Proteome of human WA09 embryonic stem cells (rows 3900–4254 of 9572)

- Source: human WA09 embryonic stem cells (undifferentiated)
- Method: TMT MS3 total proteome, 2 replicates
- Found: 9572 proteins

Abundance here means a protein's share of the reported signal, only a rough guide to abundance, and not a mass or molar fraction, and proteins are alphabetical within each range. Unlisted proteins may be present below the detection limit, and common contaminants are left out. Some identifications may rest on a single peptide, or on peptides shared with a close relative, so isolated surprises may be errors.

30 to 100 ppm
gene,description
ABHD16A,Phosphatidylserine lipase ABHD16A
ABT1,Activator of basal transcription 1
ACAD10,Acyl-CoA dehydrogenase family member 10
ACAD11,Acyl-CoA dehydrogenase family member 11
ACOX1,Peroxisomal acyl-coenzyme A oxidase 1
ADISSP,Adipose-secreted signaling protein
ADPRS,ADP-ribosylhydrolase ARH3
AKT1,RAC-alpha serine/threonine-protein kinase
ALG11,"GDP-Man:Man(3)GlcNAc(2)-PP-Dol alpha-1,2-mannosyltransferase"
ALG6,"Dolichyl pyrophosphate Man9GlcNAc2 alpha-1,3-glucosyltransferase"
AMPH,Amphiphysin
ANAPC5,Anaphase-promoting complex subunit 5
ANKZF1,tRNA endonuclease ANKZF1
ANO6,Anoctamin-6
AP1S2,AP-1 complex subunit sigma-2
APOO,MICOS complex subunit MIC26
ARF6,ADP-ribosylation factor 6
ARFIP2,Arfaptin-2
ARL2,ADP-ribosylation factor-like protein 2
ARL8B,ADP-ribosylation factor-like protein 8B
ARMC8,Armadillo repeat-containing protein 8
ARMCX3,Armadillo repeat-containing X-linked protein 3
ASCC2,Activating signal cointegrator 1 complex subunit 2
ATAD3A,ATPase family AAA domain-containing protein 3A
ATF1,Cyclic AMP-dependent transcription factor ATF-1
ATG16L1,Autophagy-related protein 16-1
ATG4B,Cysteine protease ATG4B
ATP5ME,"ATP synthase F(0) complex subunit e, mitochondrial"
ATP6V1H,V-type proton ATPase subunit H
ATR,Serine/threonine-protein kinase ATR
ATRN,Attractin
AURKB,Aurora kinase B
BCKDK,Branched-chain alpha-ketoacid dehydrogenase kinase
BICD1,Protein bicaudal D homolog 1
BIRC2,Baculoviral IAP repeat-containing protein 2
BPNT1,"3'(2'),5'-bisphosphate nucleotidase 1"
BRD9,Bromodomain-containing protein 9
BRMS1,Breast cancer metastasis-suppressor 1
C18orf21,UPF0711 protein C18orf21
C3orf38,Uncharacterized protein C3orf38
C5orf22,UPF0489 protein C5orf22
CA2,Carbonic anhydrase 2
CACTIN,Splicing factor Cactin
CADM1,Cell adhesion molecule 1
CAPN7,Calpain-7
CASTOR2,Cytosolic arginine sensor for mTORC1 subunit 2
CC2D1B,Coiled-coil and C2 domain-containing protein 1B
CCDC9,Coiled-coil domain-containing protein 9
CCDC91,Coiled-coil domain-containing protein 91
CCDC93,Coiled-coil domain-containing protein 93
CCNB2,G2/mitotic-specific cyclin-B2
CDC7,Cell division cycle 7-related protein kinase
CDK5RAP2,CDK5 regulatory subunit-associated protein 2
CDR2L,Cerebellar degeneration-related protein 2-like
CEP350,Centrosome-associated protein 350
CERS5,Ceramide synthase 5
CFAP298,Cilia- and flagella-associated protein 298
CHMP5,Charged multivesicular body protein 5
CHP1,Calcineurin B homologous protein 1
CKMT2,"Creatine kinase S-type, mitochondrial"
CKS2,Cyclin-dependent kinases regulatory subunit 2
CLIC5,Chloride intracellular channel protein 5
CLP1,Polyribonucleotide 5'-hydroxyl-kinase Clp1
CLSPN,Claspin
CMC1,COX assembly mitochondrial protein homolog
CMTM3,CKLF-like MARVEL transmembrane domain-containing protein 3
COA1,Cytochrome c oxidase assembly factor 1 homolog
COG8,Conserved oligomeric Golgi complex subunit 8
COLGALT2,Procollagen galactosyltransferase 2
COMMD1,COMM domain-containing protein 1
COPS7B,COP9 signalosome complex subunit 7b
COQ8B,"Atypical kinase COQ8B, mitochondrial"
COX7A2L,"Cytochrome c oxidase subunit 7A2-like, mitochondrial"
CPNE2,Copine-2
CXXC1,CXXC-type zinc finger protein 1
CYB5A,Cytochrome b5
CYB5R1,NADH-cytochrome b5 reductase 1
DCAF16,DDB1- and CUL4-associated factor 16
DCTN6,Dynactin subunit 6
DDT,D-dopachrome decarboxylase
DESI2,Deubiquitinase DESI2
DGCR8,Microprocessor complex subunit DGCR8
DGKZ,Diacylglycerol kinase zeta
DHRS7B,Dehydrogenase/reductase SDR family member 7B
DHX34,Probable ATP-dependent RNA helicase DHX34
DLG3,Disks large homolog 3
DLG5,Disks large homolog 5
DMXL1,DmX-like protein 1
DMXL2,DmX-like protein 2
DNAJC1,DnaJ homolog subfamily C member 1
DNAJC25,DnaJ homolog subfamily C member 25
DNASE2,Deoxyribonuclease-2-alpha
DRAP1,Dr1-associated corepressor
DTD1,D-aminoacyl-tRNA deacylase 1
DUS1L,tRNA-dihydrouridine(16/17) synthase [NAD(P)(+)]-like
DVL3,Segment polarity protein dishevelled homolog DVL-3
EAPP,E2F-associated phosphoprotein
EIPR1,EARP and GARP complex-interacting protein 1
ELP2,Elongator complex protein 2
ELP4,Elongator complex protein 4
EMC2,ER membrane protein complex subunit 2
EPCAM,Epithelial cell adhesion molecule
ERBB4,Receptor tyrosine-protein kinase erbB-4
ERG28,Ergosterol biosynthetic protein 28 homolog
ERGIC3,Endoplasmic reticulum-Golgi intermediate compartment protein 3
ERMP1,Endoplasmic reticulum metallopeptidase 1
EXTL3,Exostosin-like 3
EYA3,Protein phosphatase EYA3
FAM120A,Constitutive coactivator of PPAR-gamma-like protein 1
FAM177A1,Protein FAM177A1
FAM210A,Protein FAM210A
FBLL1,RNA 2'-O-methyltransferase FBLL1
FBXO7,F-box only protein 7
FCF1,rRNA-processing protein FCF1 homolog
FGFBP3,Fibroblast growth factor-binding protein 3
FNDC3A,Fibronectin type-III domain-containing protein 3A
FRA10AC1,Protein FRA10AC1
FSAF1,40S small subunit processome assembly factor 1
FYCO1,FYVE and coiled-coil domain-containing protein 1
GABARAP,Gamma-aminobutyric acid receptor-associated protein
GALNS,N-acetylgalactosamine-6-sulfatase
GALT,Galactose-1-phosphate uridylyltransferase
GATC,"Glutamyl-tRNA(Gln) amidotransferase subunit C, mitochondrial"
GCC1,GRIP and coiled-coil domain-containing protein 1
GCLM,Glutamate--cysteine ligase regulatory subunit
GDAP1,Ganglioside-induced differentiation-associated protein 1
GFM2,"Ribosome-releasing factor 2, mitochondrial"
GGT7,Glutathione hydrolase 7
GNAZ,Guanine nucleotide-binding protein G(z) subunit alpha
GOSR1,Golgi SNAP receptor complex member 1
GRK2,Beta-adrenergic receptor kinase 1
GUK1,Guanylate kinase
H6PD,GDH/6PGL endoplasmic bifunctional protein
HAUS3,HAUS augmin-like complex subunit 3
HAUS6,HAUS augmin-like complex subunit 6
HDHD5,Haloacid dehalogenase-like hydrolase domain-containing 5
HEPH,Hephaestin
HOMER3,Homer protein homolog 3
HPS3,BLOC-2 complex member HPS3
HSDL1,Inactive hydroxysteroid dehydrogenase-like protein 1
HYPK,Huntingtin-interacting protein K
ICMT,Protein-S-isoprenylcysteine O-methyltransferase
IFT140,Intraflagellar transport protein 140 homolog
IL16,Pro-interleukin-16
INPP5K,Inositol polyphosphate 5-phosphatase K
INTS11,Integrator complex subunit 11
INTS12,Integrator complex subunit 12
INTS8,Integrator complex subunit 8
IQSEC1,IQ motif and SEC7 domain-containing protein 1
ISG15,Ubiquitin-like protein ISG15
ITCH,E3 ubiquitin-protein ligase Itchy homolog
KCTD5,BTB/POZ domain-containing protein KCTD5
KDELR2,ER lumen protein-retaining receptor 2
KIAA1217,Sickle tail protein homolog
KIF14,Kinesin-like protein KIF14
KIF3B,Kinesin-like protein KIF3B
KIT,Mast/stem cell growth factor receptor Kit
KRAS,GTPase KRas
KSR2,Kinase suppressor of Ras 2
L1RE1,LINE-1 retrotransposable element ORF1 protein
L3MBTL2,Lethal(3)malignant brain tumor-like protein 2
LEMD2,LEM domain-containing protein 2
LGALS3BP,Galectin-3-binding protein
LIMK1,LIM domain kinase 1
LIN7C,Protein lin-7 homolog C
LRRN1,Leucine-rich repeat neuronal protein 1
LRWD1,Leucine-rich repeat and WD repeat-containing protein 1
LYPLAL1,Lysophospholipase-like protein 1
MAGED4,Melanoma-associated antigen D4
MALSU1,Mitochondrial assembly of ribosomal large subunit protein 1
MAN1B1,"Endoplasmic reticulum mannosyl-oligosaccharide 1,2-alpha-mannosidase"
MAP7D2,MAP7 domain-containing protein 2
MAPK14,Mitogen-activated protein kinase 14
MAPK8,Mitogen-activated protein kinase 8
MEAF6,Chromatin modification-related protein MEAF6
MED14,Mediator of RNA polymerase II transcription subunit 14
MED18,Mediator of RNA polymerase II transcription subunit 18
METTL1,tRNA (guanine-N(7)-)-methyltransferase
METTL15,12S rRNA N(4)-cytidine methyltransferase METTL15
METTL2B,tRNA N(3)-cytidine methyltransferase METTL2B
MEX3D,RNA-binding protein MEX3D
MFSD10,Major facilitator superfamily domain-containing protein 10
MGRN1,E3 ubiquitin-protein ligase MGRN1
MICU1,"Calcium uptake protein 1, mitochondrial"
MIEN1,Migration and invasion enhancer 1
MKLN1,Muskelin
MLLT1,Protein ENL
MMP14,Matrix metalloproteinase-14
MOB3B,MOB kinase activator 3B
MOSPD2,Motile sperm domain-containing protein 2
MRPL53,Large ribosomal subunit protein mL53
MRPL54,Large ribosomal subunit protein mL54
MRPS25,Small ribosomal subunit protein mS25
MSMO1,Methylsterol monooxygenase 1
MSTO1,Protein misato homolog 1
MTCL1,Microtubule cross-linking factor 1
MTFR1L,Mitochondrial fission regulator 1-like
MTG1,Mitochondrial ribosome-associated GTPase 1
MTMR1,Phosphatidylinositol-3-phosphate phosphatase MTMR1
MYG1,MYG1 exonuclease
N4BP2,NEDD4-binding protein 2
NAA16,"N-alpha-acetyltransferase 16, NatA auxiliary subunit"
NAB2,NGFI-A-binding protein 2
NADK2,"NAD kinase 2, mitochondrial"
NDUFB10,NADH dehydrogenase [ubiquinone] 1 beta subcomplex subunit 10
NDUFB3,NADH dehydrogenase [ubiquinone] 1 beta subcomplex subunit 3
NDUFS7,"NADH dehydrogenase [ubiquinone] iron-sulfur protein 7, mitochondrial"
NDUFV2,"NADH dehydrogenase [ubiquinone] flavoprotein 2, mitochondrial"
NEDD4L,E3 ubiquitin-protein ligase NEDD4-like
NFKB2,Nuclear factor NF-kappa-B p100 subunit
NFXL1,NF-X1-type zinc finger protein NFXL1
NIPSNAP2,Protein NipSnap homolog 2
NISCH,Nischarin
NIT1,Deaminated glutathione amidase
NME7,Nucleoside diphosphate kinase homolog 7
NOM1,Nucleolar MIF4G domain-containing protein 1
NR2C1,Nuclear receptor subfamily 2 group C member 1
NUBPL,Iron-sulfur cluster transfer protein NUBPL
NUP42,Nucleoporin NUP42
OSGEP,tRNA N6-adenosine threonylcarbamoyltransferase
PACS1,Phosphofurin acidic cluster sorting protein 1
PAFAH1B2,Platelet-activating factor acetylhydrolase IB subunit alpha2
PARG,Poly(ADP-ribose) glycohydrolase
PCBP4,Poly(rC)-binding protein 4
PCGF2,Polycomb group RING finger protein 2
PCIF1,mRNA (2'-O-methyladenosine-N(6)-)-methyltransferase
PDE4DIP,Myomegalin
PDPK1,3-phosphoinositide-dependent protein kinase 1
PDZD8,PDZ domain-containing protein 8
PFKFB2,"6-phosphofructo-2-kinase/fructose-2,6-bisphosphatase 2"
PGGT1B,Geranylgeranyl transferase type-1 subunit beta
PHF20L1,PHD finger protein 20-like protein 1
PIGK,GPI-anchor transamidase
PIP5K1C,Phosphatidylinositol 4-phosphate 5-kinase type-1 gamma
PLEKHA6,Pleckstrin homology domain-containing family A member 6
PLEKHA7,Pleckstrin homology domain-containing family A member 7
PLEKHM2,Pleckstrin homology domain-containing family M member 2
PLXNB1,Plexin-B1
PMF1,Polyamine-modulated factor 1
POLD2,DNA polymerase delta subunit 2
POMK,Protein O-mannose kinase
PPOX,Protoporphyrinogen oxidase
PRDM10,PR domain zinc finger protein 10
PRKAA1,5'-AMP-activated protein kinase catalytic subunit alpha-1
PRKAR2B,cAMP-dependent protein kinase type II-beta regulatory subunit
PRPH,Peripherin
PRXL2A,Peroxiredoxin-like 2A
PRXL2B,Prostamide/prostaglandin F synthase
PTDSS1,Phosphatidylserine synthase 1
PTGR2,Prostaglandin reductase 2
PTRH2,"Peptidyl-tRNA hydrolase 2, mitochondrial"
QTRT2,Queuine tRNA-ribosyltransferase accessory subunit 2
RALGAPA1,Ral GTPase-activating protein subunit alpha-1
RALGAPA2,Ral GTPase-activating protein subunit alpha-2
RANBP6,Ran-binding protein 6
RAPGEF6,Rap guanine nucleotide exchange factor 6
RAPH1,Ras-associated and pleckstrin homology domains-containing protein 1
RB1CC1,RB1-inducible coiled-coil protein 1
RBM33,RNA-binding protein 33
RDH13,Retinol dehydrogenase 13
RECQL5,ATP-dependent DNA helicase Q5
REPIN1,DNA-binding protein REPIN1
RIOK1,Serine/threonine-protein kinase RIO1
RIOK2,Serine/threonine-protein kinase RIO2
RIPK1,Receptor-interacting serine/threonine-protein kinase 1
RNASET2,Ribonuclease T2
RPAP2,Putative RNA polymerase II subunit B1 CTD phosphatase RPAP2
SALL1,Sal-like protein 1
SAMD1,Sterile alpha motif domain-containing protein 1
SAP30,Histone deacetylase complex subunit SAP30
SAV1,Protein salvador homolog 1
SCAMP3,Secretory carrier-associated membrane protein 3
SCLY,Selenocysteine lyase
SDF2L1,Stromal cell-derived factor 2-like protein 1
SDHC,"Succinate dehydrogenase cytochrome b560 subunit, mitochondrial"
SELENOW,Selenoprotein W
SEPTIN10,Septin-10
SETMAR,Histone-lysine N-methyltransferase SETMAR
SFRP2,Secreted frizzled-related protein 2
SGSM3,Small G protein signaling modulator 3
SH3BP1,SH3 domain-binding protein 1
SHOC2,Leucine-rich repeat protein SHOC-2
SHROOM2,Protein Shroom2
SIPA1L1,Signal-induced proliferation-associated 1-like protein 1
SLC27A1,Long-chain fatty acid transport protein 1
SMAD9,Mothers against decapentaplegic homolog 9
SMAP1,Stromal membrane-associated protein 1
SMIM20,Small integral membrane protein 20
SNAPIN,SNARE-associated protein Snapin
SNRPE,Small nuclear ribonucleoprotein E
SNX18,Sorting nexin-18
SNX9,Sorting nexin-9
SOX2,Transcription factor SOX-2
SOX9,Transcription factor SOX-9
SP3,Transcription factor Sp3
SPCS3,Signal peptidase complex subunit 3
SPINDOC,Spindlin interactor and repressor of chromatin-binding protein
SRGAP3,SLIT-ROBO Rho GTPase-activating protein 3
SSBP4,Single-stranded DNA-binding protein 4
SSU72,RNA polymerase II subunit A C-terminal domain phosphatase SSU72
STEEP1,STING ER exit protein
STK33,Serine/threonine-protein kinase 33
STK38,Serine/threonine-protein kinase 38
STK38L,Serine/threonine-protein kinase 38-like
SUN2,SUN domain-containing protein 2
SV2A,Synaptic vesicle glycoprotein 2A
SZRD1,SUZ RNA-binding domain-containing
TAF2,Transcription initiation factor TFIID subunit 2
TAX1BP1,Tax1-binding protein 1
TEAD1,Transcriptional enhancer factor TEF-1
TENM3,Teneurin-3
TJAP1,Tight junction-associated protein 1
TMED8,Protein TMED8
TNS3,Tensin-3
TOLLIP,Toll-interacting protein
TOMM22,Mitochondrial import receptor subunit TOM22 homolog
TOP3A,DNA topoisomerase 3-alpha
TPBG,Trophoblast glycoprotein
TRAPPC11,Trafficking protein particle complex subunit 11
TRAPPC4,Trafficking protein particle complex subunit 4
TRAPPC5,Trafficking protein particle complex subunit 5
TRIAP1,TP53-regulated inhibitor of apoptosis 1
TRIM13,E3 ubiquitin-protein ligase TRIM13
TRIP6,Thyroid receptor-interacting protein 6
TRMT61A,tRNA (adenine(58)-N(1))-methyltransferase catalytic subunit TRMT61A
TRNAU1AP,tRNA selenocysteine 1-associated protein 1
TRO,Trophinin
TRPC4AP,Short transient receptor potential channel 4-associated protein
TSEN34,tRNA-splicing endonuclease subunit Sen34
TTC33,Tetratricopeptide repeat protein 33
TXLNB,Beta-taxilin
TXN2,"Thioredoxin, mitochondrial"
TYW1,S-adenosyl-L-methionine-dependent tRNA 4-demethylwyosine synthase TYW1
UBP1,Upstream-binding protein 1
UNG,Uracil-DNA glycosylase
VAMP2,Vesicle-associated membrane protein 2
VAMP7,Vesicle-associated membrane protein 7
VIPAS39,Spermatogenesis-defective protein 39 homolog
VKORC1L1,Vitamin K epoxide reductase complex subunit 1-like protein 1
VWA5A,von Willebrand factor A domain-containing protein 5A
WDR11,WD repeat-containing protein 11
WDR7,WD repeat-containing protein 7
WDR74,WD repeat-containing protein 74
WDR77,Methylosome protein WDR77
WIPF2,WAS/WASL-interacting protein family member 2
WRNIP1,ATPase WRNIP1
ZBTB14,Zinc finger and BTB domain-containing protein 14
ZC3H8,Zinc finger CCCH domain-containing protein 8
ZFYVE16,Zinc finger FYVE domain-containing protein 16
ZFYVE21,Zinc finger FYVE domain-containing protein 21
ZGPAT,Zinc finger CCCH-type with G patch domain-containing protein
ZNF292,Zinc finger protein 292
ZNF579,Zinc finger protein 579
ZNF629,Zinc finger protein 629
ZNF768,Zinc finger protein 768